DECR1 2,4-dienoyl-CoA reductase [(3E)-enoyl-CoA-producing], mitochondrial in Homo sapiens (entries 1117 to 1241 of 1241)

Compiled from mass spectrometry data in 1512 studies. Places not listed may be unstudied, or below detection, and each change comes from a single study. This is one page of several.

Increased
PMA-differentiated human THP-1 macrophages; MVA infection (12 h) vs mock-infected (12 h): 1.5x (n=2)
PMA-differentiated human THP-1 macrophages; MVA infection with cytosine arabinoside (12 h) vs mock-infected (12 h): 1.5x (n=2)
PMA-differentiated human THP-1 macrophages vs human THP-1 cells; PMA-differentiated M0 macrophages vs undifferentiated THP-1 monocytes: 4.7x (n=3)
human naive pluripotent stem cells differentiated in 2D culture toward trophectoderm; 2% DMSO vs N2B27 medium without DMSO: 1.9x
human U1 promonocytic cells latently infected with HIV-1; DON vs untreated: 1.4x (n=3)
human U1 promonocytic cells latently infected with HIV-1; DON plus prostratin vs untreated: 1.4x (n=3)
human U937 promonocytic cells; DON vs untreated: 1.5x (n=3)
human U937 promonocytic cells; DON plus prostratin vs untreated: 1.6x (n=3)

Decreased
extracellular vesicles isolated from human amniotic fluid; term vs second trimester gestation: 4.3x (n=6)
ascending colon biopsies from pediatric patients; ulcerative colitis affected area vs control: 1.8x (n=30)
primary B cells isolated from human peripheral blood and cultured; EBV infection (2 days) vs uninfected: 1.7x (n=3)
primary B cells isolated from human peripheral blood and cultured; EBV infection (4 days) vs uninfected: 2.1x (n=3)
primary B cells isolated from human peripheral blood and cultured; EBV infection (7 days) vs uninfected: 1.8x (n=3)
primary B cells isolated from human peripheral blood and cultured; EBV infection (14 days) vs uninfected: 1.7x (n=3)
primary B cells isolated from human peripheral blood and cultured; EBV infection (28 days) vs uninfected: 1.5x (n=3)
large extracellular vesicles isolated from blood plasma of healthy adults; 7 days storage vs immediate processing, citrate tube: 5x (n=3)
extracellular vesicles released by primary human brain microvascular endothelial cells grown in culture; 50 µM morphine (24 h) vs untreated: 1.8x (n=3)
human BT-549 breast cancer cells vs human MCF-10A breast epithelial cells; BT-549 triple-negative breast cancer cells vs non-tumorigenic MCF-10A cells: 2.2x (n=9)
human BxPC-3 pancreatic ductal adenocarcinoma cells; RS-35d (20 µM, 24 h) vs DMSO vehicle: 1.7x (n=3)
human C3A hepatocellular carcinoma cells; 3D culture vs 2D culture: 1.8x (n=3)
engineered cardiac microtissues from human embryonic stem cell-derived cardiomyocytes and fibroblasts; hESC-macrophage engraftment vs no macrophages, day 3: 1.5x (n=7)
colorectal carcinoma tissue vs colorectal adenoma tissue; colorectal cancer vs adenoma: 1.6x (n=30)
human DU145 prostate cancer cells; GC7 vs untreated: 3x (n=3)
human HCT116 colorectal cancer cells; BRG1 knockout after 8 months vs early time point: 1.5x (n=2)
hepatic progenitor cells (day 9 of differentiation) derived from human embryonic stem cells; HNF4A DNA-binding domain deletion vs wild type, at day 9: 2.2x (n=4)
immature hepatocytes (day 16 of differentiation) derived from human embryonic stem cells; HNF4A DNA-binding domain deletion vs wild type, at day 16: 2.5x (n=4)
human HT-29 colorectal adenocarcinoma cells; 25 µM mitragynine (24 h) vs DMSO vehicle: 1.6x (n=5)
human induced pluripotent stem cells 201B7 vs human dermal fibroblasts HDF1388 in culture; iPSC 201B7 vs parental dermal fibroblasts: 3.8x (n=3)
human KOLF2.1J iPSCs differentiated into neurons in culture; day 21 of neuronal differentiation vs undifferentiated iPSCs: 1.8x (n=5)
human KOLF2.1J iPSCs differentiated into neurons in culture; day 28 of neuronal differentiation vs undifferentiated iPSCs: 1.5x (n=5)
human K029A melanoma cells; chronic BRAF-inhibitor resistant vs parental, both DMSO-treated: 3.7x (n=3)
kidney organoids differentiated from human induced pluripotent stem cells; day 34 vs day 22 of differentiation: 1.6x (n=3)
human KM-12 colorectal cancer cells; 100 nM CG-428 (2 h) vs DMSO: 1.7x (n=3)
liver tissue from patients with hepatocellular carcinoma; hepatocellular carcinoma tumor vs adjacent non-tumor tissue: 2.4x (n=124)
formalin-fixed paraffin-embedded liver tissue from patients with hepatocellular carcinoma; lymphocyte-rich hepatocellular carcinoma vs adjacent normal tissue: 1.9x (n=13)
RIPA-soluble protein fraction of human liver tissue; severe alcohol-related hepatitis vs healthy liver: 1.6x (n=11)
early-stage non-small cell lung cancer tumours; large cell neuroendocrine carcinoma vs adenocarcinoma: 1.3x (n=10)
human MDA-MB-231 triple-negative breast cancer cells; TR-57 (150 nM, 48 h) vs DMSO vehicle: 3.6x (n=11)
human MDA-MB-231 breast cancer cells vs human MCF-10A breast epithelial cells; MDA-MB-231 triple-negative breast cancer cells vs non-tumorigenic MCF-10A cells: 3.7x (n=9)
extracellular vesicles secreted by human MOLM-14 acute myeloid leukemia cells; 100 nM crenolanib vs DMSO control: 1.3x (n=3)
primary human monocyte-derived macrophages differentiated in vitro from blood CD14+ monocytes; M2a (M-CSF, then IL-4 and IL-13) vs M1 (GM-CSF, then LPS and IFN-γ): 2.2x (n=4)
primary human monocyte-derived macrophages differentiated in vitro from blood CD14+ monocytes; M2c (M-CSF, then IL-10) vs M1 (GM-CSF, then LPS and IFN-γ): 2.7x (n=4)
human OE33 oesophageal adenocarcinoma cells; radioresistant OE33R vs parental radiosensitive OE33P: 1.8x (n=4)
formalin-fixed paraffin-embedded pancreas tissue from people; pancreatoblastoma vs normal: 1.5x (n=9)
formalin-fixed paraffin-embedded pancreas tissue from people; pancreatic ductal adenocarcinoma vs normal: 2.5x (n=9)
human PSN1 pancreatic cancer cells; JNJ-64619178 plus indisulam (96 h) vs DMSO: 1.6x (n=8)
human induced pluripotent stem cell-derived retinal pigment epithelium monolayers; 48 h after enzymatic dissociation vs undissociated monolayer: 1.5x (n=3)
sonicate fluid from arthroplasty components removed at revision surgery from people; periprosthetic joint infection vs non-infectious arthroplasty failure: 3.2x (n=24)
in vitro stimulated primary human T cells; chronic vs acute stimulation at day 8: 1.7x (n=3)
visceral abdominal adipose tissue of adults; severe obesity vs non-obese controls: 1.6x (n=16)

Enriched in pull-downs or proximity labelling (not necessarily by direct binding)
anti-HA pull-downs from human A549 cells expressing HA-tagged viral proteins; HA-SARS-CoV ORF9b pull-down vs control pull-down: 2.1x (n=4)
pull-downs with NeutrAvidin beads from lysates of human bone marrow stromal cells; sHA1 pull-down vs biotin alone: 8x (n=5)
pull-downs with NeutrAvidin beads from lysates of human bone marrow stromal cells; 6psHA pull-down vs biotin alone: 24x (n=5)
pull-downs with NeutrAvidin beads from lysates of human bone marrow stromal cells; ppsHA pull-down vs biotin alone: 11x (n=5)
streptavidin bead pull-downs from lysates of differentiated human KM571 muscle cells; tcDNA TSB-C1 pull-down vs beads alone: 5.6x (n=3)
neutravidin pull-downs of clicked probe-labeled proteins from human epithelial cancer cells; x-alk-IAA probe with UV vs DMSO vehicle: quantified only in x-alk-IAA UV (n=4)
neutravidin pull-downs of clicked probe-labeled proteins from human epithelial cancer cells; x-alk-IAA probe with UV vs without UV: 2.6x (n=4)
anti-ARID1A co-immunoprecipitations from human HBLAK urothelial cells; ARID1A antibody pull-down vs IgG control: 6x (n=3)
His-PARP10 pull-downs from human HCT116 cell lysate; PARP10 pull-down vs control pull-down: 16x (n=4)
streptavidin pull-downs of biotinylated proteins from human HEK293 cells expressing split-TurboID constructs; RAB5C-SAMM50 split-TurboID vs SAMM50 C-terminal half alone, both with Twinkle K319E expression: quantified only in RAB5C-SAMM50 split (n=4)
anti-GFP pull-downs from human HEK293 cells; GFP-NRBP1 pull-down vs wild-type cells (no GFP), untreated: 3.1x (n=5, technical repeats)
anti-GFP pull-downs from human HEK293 cells; GFP-NRBP1 pull-down vs wild-type cells (no GFP), both treated with 0.5 M sorbitol for 30 min: 4.8x (n=5, technical repeats)
anti-GFP co-IPs from human HEK293T cells expressing eGFP-tagged proteins; wild-type eGFP-FUS co-IP vs FLAG-eGFP control co-IP: quantified only in WT FUS (n=3)
streptavidin pull-downs from human HEK293T cell lysate; Ap3A photoaffinity probe with UV vs beads only: quantified only in Ap3A probe (n=3)
streptavidin pull-downs from human HEK293T cell lysate; Ap3A photoaffinity probe vs control compound con-1: quantified only in Ap3A probe (n=3)
streptavidin pull-downs from human HEK293T cell lysate; Ap3A photoaffinity probe with UV vs without UV: quantified only in Ap3A probe (n=3)
StrepII pull-downs from human HEK293T cells; StrepII-GIGYF2 pull-down vs mock transfection beads: 3.1x (n=3)
StrepII pull-downs from human HEK293T cells; StrepII-GIGYF2 pull-down with RNase A vs mock transfection beads: 7.4x (n=3)
StrepII pull-downs from human HEK293T cells; StrepII-GIGYF2 pull-down from spliceostatin A-treated cells vs mock transfection beads: 3x (n=3)
streptavidin pull-downs of APEX2-labelled proteins from human HEK293T cells expressing APEX2 fusion constructs; ZFP36L1 zinc-finger mutant-APEX2 pull-down vs GFP-APEX2 control: 4.2x (n=3)
anti-HA pull-downs from human HEK293T AIFM1 knockout cells; AIFM1-HA pull-down vs mock: quantified only in AIFM1-HA (n=4)
anti-FLAG pull-downs from human HEK293T cells; RPL28-9xFLAG pull-down vs parental HEK293T pull-down: 2.9x (n=4)
anti-FLAG pull-downs from human HEK293T cells expressing dCas9 and a CXCR4-targeting gRNA; MCP-HSF1-VIRF2 pull-down vs unfused MCP pull-down: quantified only in HSF1-VIRF2 (n=4)
anti-FLAG pull-downs from human HEK293T cells expressing dCas9 and a CXCR4-targeting gRNA; MCP-VIRF2-HSF1 pull-down vs unfused MCP pull-down: quantified only in VIRF2-HSF1 (n=4)
anti-FLAG pull-downs from human HEK293T cells expressing dCas9 and a CXCR4-targeting gRNA; MCP-MLLx3-HSF1 pull-down vs unfused MCP pull-down: quantified only in MLLx3-HSF1 (n=4)
anti-FLAG pull-downs from human HEK293T cells expressing dCas9 and a CXCR4-targeting gRNA; MCP-HSF1-BEL1 pull-down vs unfused MCP pull-down: quantified only in HSF1-BEL1 (n=4); this study has 4 more such comparisons
anti-His pull-downs from human HEK293T Flp-In T-REx cells after DSP cross-linking and digitonin lysis; AFG3L2 E408Q-His pull-down vs cells without His-tagged bait: 4.5x (n=4)
anti-HA pull-downs from human HepG2-NTCP cells transfected with empty vector or HA-tagged hepatitis B virus core protein; HBc-HA pull-down vs empty vector control pull-down: quantified only in HBc-HA (n=3)
anti-His magnetic bead pull-downs from lysates of human Huh7 cells; His-VHHp62 pull-down vs beads without VHHp62: 2.7x (n=3)
antibody pull-downs from DSSO-crosslinked human Jurkat cells; anti-NOP14 pull-down vs isotype IgG control, DMSO-treated cells: quantified only in NOP14 Ab, DMSO (n=4)
antibody pull-downs from DSSO-crosslinked human Jurkat cells; anti-NOP14 pull-down vs isotype IgG control, cells treated with 10 nM vioprolide A: quantified only in NOP14 Ab, VioA (n=4)
primary human M2 macrophages differentiated from monocytes with M-CSF, probe pull-downs; pac-17-HDHA probe with UV vs without UV: 5.7x (n=3)
His6-tagged bait pull-downs on m-IMAC columns from human MCF-7 cell lysate; His6-Max pull-down vs His6-GFP control pull-down: 3.1x (n=3, technical repeats)
human Group 3 medulloblastoma cells; NDP52 IP vs control IP, both irradiated: 2.1x (n=3)
streptavidin pull-downs of biotinylated proteins from human MRC-5/hTERT lung fibroblasts expressing TurboID fusions; IRF9-TurboID vs TurboID-GFP, both with IFN-α2 for 20 min: 3.6x (n=3)
streptavidin pull-downs of biotinylated proteins from human MRC-5/hTERT lung fibroblasts expressing TurboID fusions; STAT1-TurboID vs TurboID-GFP, no IFN-α2: 4.4x (n=3)
streptavidin pull-downs of biotinylated proteins from human MRC-5/hTERT lung fibroblasts expressing TurboID fusions; STAT1-TurboID vs TurboID-GFP, both with IFN-α2 for 20 min: 7x (n=3)
streptavidin pull-downs of biotinylated proteins from human MRC-5/hTERT lung fibroblasts expressing TurboID fusions; STAT1-TurboID vs TurboID-GFP, both with IFN-α2 for 120 min: 4.5x (n=3)
nucleic acid affinity pull-downs from lysates of human THP-1 cells; poly(A:U) vs poly(U): 3.4x (n=4)
pull-downs from nuclear and chromatin lysates of human THP-1 cells; CDK11 pull-down vs rabbit IgG, OTS964-treated cells: quantified only in CDK11 OTS964 (n=3)
anti-ARID1A co-immunoprecipitations from human UROtsa urothelial cells; ARID1A antibody pull-down vs IgG control: 4.5x (n=3)

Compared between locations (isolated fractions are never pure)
Homo sapiens; embryonal carcinoma cells vs foreskin fibroblasts: 6.9x lower (n=3)
Homo sapiens A549 cells; late vs early endosomes, infected without amphotericin B: 1.7x higher (n=3)
Homo sapiens; primary adipocytes vs stromal vascular fraction: 1.9x higher (n=7)
extracellular vesicles isolated by density gradient from postmortem brain tissue of individuals with Alzheimer's disease; density fraction 4 (endo-lysosomal-enriched EVs) vs fraction 1 (plasma membrane-enriched EVs): 1.7x lower (n=8)
extracellular vesicles isolated by density gradient from postmortem brain tissue of individuals with Alzheimer's disease; density fraction 7 (mitochondria-enriched EVs) vs fraction 4 (endo-lysosomal-enriched EVs): 1.7x higher (n=8)
Homo sapiens CD4+ T cells; nucleus vs cytosol, resting cells: 4.6x higher (n=3)
Homo sapiens CD4+ T cells; membrane/organelle fraction vs cytosol, resting cells: 4.5x higher (n=3)
Homo sapiens; cultured fibroblasts vs cultured keratinocytes: 1.9x lower (n=5)
Homo sapiens; embryonic stem cells vs foreskin fibroblasts: 3.9x lower (n=3)
Homo sapiens; fibroblasts vs embryonic stem cells: 3.2x higher (n=3)
Homo sapiens; fibroblasts vs iPSCs: 3.5x higher (n=3)
Homo sapiens; foreskin fibroblasts vs H9 embryonic stem cells: 2.3x higher (n=3)
Homo sapiens; foreskin fibroblasts vs HS980 embryonic stem cells: 2.2x higher (n=3)
Homo sapiens foreskin fibroblasts; nuclear vs cytoplasmic fraction, mock-infected: 4.4x lower (n=3)
Homo sapiens; hepatic stellate cells vs hepatocytes: 33x lower (n=3)
Homo sapiens; HepG2 cells vs PH5CH hepatocytes: 1.7x higher (n=3)
Homo sapiens; HLE cells vs PH5CH hepatocytes: 2.1x lower (n=3)
Homo sapiens; Huh-7 Lunet hepatoma cells vs HEK293 cells: 4.9x higher (n=4)
Homo sapiens; HUVECs vs iPSCs: 5x higher (n=3)
Homo sapiens; hiPS cells vs HEK293 cells, both carrying inducible KRAB-dCas9: 7.1x higher (n=3)
Homo sapiens; KURAMOCHI vs NIHOVCAR3 cells: 2.2x higher (n=6)
Homo sapiens; KURAMOCHI vs CAOV3 cells: 1.8x higher (n=6)
Homo sapiens; liver sinusoidal endothelial cells vs hepatocytes: 61x lower (n=3)
Homo sapiens; MCF-7 vs HEK293 cells: 31x higher (n=3)
extracellular vesicles from human MDA-MB-231 breast cancer cells; MoVes vs small EVs: 13x higher (n=3)
human neural stem cells; nucleus vs cytosol: 2.1x lower (n=4)
Homo sapiens; stroma vs tumor epithelium: 2.1x lower (n=15)
Homo sapiens; PC3 vs 22RV1 cells, both vehicle controls in full medium: 3.7x higher (n=2)
Homo sapiens; RKO cells vs iPSCs: 4.6x higher (n=3)
Homo sapiens; SCC-25 cells vs HSC-6 cells: 2.7x lower (n=3)
Homo sapiens skeletal muscle; type II vs type I fibers, before training: 1.6x lower (n=12)
Homo sapiens skeletal muscle; type II vs type I fibers, before training: 1.7x lower (n=12)
human SW620 colorectal cancer cells; small membrane-bound remnants vs cell lysate: quantified only in SW620 lysate (n=3)
Homo sapiens trophectoderm stem cells; extracellular vesicles vs whole cell lysate: 3.1x lower (n=6)